**I79_023522 – Actin-related protein 2 in Cricetulus griseus [G3II56]**

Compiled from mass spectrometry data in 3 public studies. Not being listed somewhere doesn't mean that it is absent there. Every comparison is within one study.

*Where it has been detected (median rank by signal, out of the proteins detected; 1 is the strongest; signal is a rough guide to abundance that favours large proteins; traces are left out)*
CHO-K1 cells	#760 of 5000 (2 studies, 420 to 1100)
CHO-K1GS cells	#1300 of 4700 (1 study)

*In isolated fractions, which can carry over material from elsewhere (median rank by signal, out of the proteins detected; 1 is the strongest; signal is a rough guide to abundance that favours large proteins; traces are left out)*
CHO cells, subcellular fractions pooled	#730 of 4600 (1 study)